# dnaA (Chromosomal replication initiator protein DnaA) in Zymomonas mobilis

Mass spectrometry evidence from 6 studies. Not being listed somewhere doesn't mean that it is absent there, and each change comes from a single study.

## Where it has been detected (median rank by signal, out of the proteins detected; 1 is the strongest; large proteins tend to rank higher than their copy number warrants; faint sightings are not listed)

  cultured cells; no. 970 of 1600 (4 studies, 960 to 1100)

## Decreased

  cellobiose-adapted growth vs glucose growth, in cell pellets of Zymomonas mobilis ZM4 expressing Caulobacter crescentus glycosyl hydrolase GH3: 2.8-fold (n=3)
  aerobic vs anaerobic growth, rich medium, growth phase, in Zymomonas mobilis ZM4 cells grown in rich medium with glucose: 1.6-fold (n=3)
  aerobic vs anaerobic growth, rich medium, stationary phase, in Zymomonas mobilis ZM4 cells grown in rich medium with glucose: 2.7-fold (n=3)
  ammonium-limited shift to N2 fixation (2 h) vs ammonium-replete control at 2 h, in anaerobic minimal-medium cultures of Zymomonas mobilis ZM4 grown on glucose: 2.9-fold (n=2)
  6 h vs first sample during ammonium-limited shift to N2 fixation, in anaerobic minimal-medium cultures of Zymomonas mobilis ZM4 grown on glucose: 3-fold (n=3)
  0.1 M isobutanol vs untreated minimal medium, in Zymomonas mobilis ZM4 cultures grown anaerobically: 1.5-fold (n=4)
  0.15 M isobutanol vs untreated minimal medium, in Zymomonas mobilis ZM4 cultures grown anaerobically: 5.2-fold (n=4)